Plasmodium falciparum PF3D7_1230900 (non-specific serine/threonine protein kinase) [A0A144A2N6]

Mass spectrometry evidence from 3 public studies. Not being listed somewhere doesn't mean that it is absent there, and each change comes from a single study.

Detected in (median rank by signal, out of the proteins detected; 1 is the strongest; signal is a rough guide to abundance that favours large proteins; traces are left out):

- asexual blood stage (Plasmodium falciparum with Homo sapiens) [#2500 of 5900 (1 study)]
- cultured cells [#2200 of 3800 (2 studies, 2000 to 2400)]

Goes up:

- Plasmodium falciparum parasites in cultured human red blood cells, whole cell lysate | GID2 knockout vs wild type | 1.7-fold (n=5)